# LPIN2 – Lipin 2 in Sus scrofa

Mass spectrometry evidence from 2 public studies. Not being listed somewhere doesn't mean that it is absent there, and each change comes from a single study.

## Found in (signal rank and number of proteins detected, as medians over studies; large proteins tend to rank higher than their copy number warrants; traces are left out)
- pituitary gland [rank 4100 of 6400 (1 study)]

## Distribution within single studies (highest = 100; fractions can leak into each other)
- proximal colon 100, distal colon 89, jejunum 38

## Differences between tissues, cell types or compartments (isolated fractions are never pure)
- gastrointestinal mucus of adult pig | jejunum vs proximal colon | 2.6-fold lower (n=3)